== Protein arginine N-methyltransferase 1.5 (PMRT15), Arabidopsis thaliana ==

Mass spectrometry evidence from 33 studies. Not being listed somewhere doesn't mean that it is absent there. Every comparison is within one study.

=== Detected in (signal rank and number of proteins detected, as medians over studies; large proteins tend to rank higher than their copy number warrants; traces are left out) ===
• cell suspension culture [no. 1100 of 4800 (1 study)]
• mature pollen [no. 1100 of 3700 (1 study)]
• seedling [no. 1600 of 4900 (11 studies, middle half 1200 to 2400)]
• root [no. 1900 of 6600 (5 studies, 870 to 3200)]
• seed [no. 2100 of 7800 (1 study)]
• cultured cells [no. 1800 of 3500 (3 studies, 780 to 2200)]
• leaf [no. 2100 of 4300 (1 study)]
• shoot [no. 2200 of 4400 (5 studies, 1500 to 2900)]
• rosette [no. 2300 of 3800 (3 studies, 1200 to 2800)]
• whole plant [no. 2600 of 4800 (4 studies, 1400 to 6500)]

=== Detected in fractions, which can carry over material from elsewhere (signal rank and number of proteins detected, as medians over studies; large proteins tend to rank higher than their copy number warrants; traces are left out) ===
• cell suspension culture, soluble fraction [no. 570 of 6000 (1 study)]

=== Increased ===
• seeds of Arabidopsis thaliana accession Col-0; imbibed (48 h) vs after-ripened seeds, monosomal fraction: 3.5× (n=3)
• seeds of Arabidopsis thaliana accession Col-0; imbibed (48 h) vs freshly harvested seeds, polysomal fraction: 5.1× (n=3)
• seeds of Arabidopsis thaliana accession Cvi-0; imbibed (48 h) vs after-ripened seeds, monosomal fraction: 2.2× (n=3)

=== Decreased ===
• seeds of Arabidopsis thaliana Col-0; 48 h vs 26 h after imbibition: 3.1× (n=3)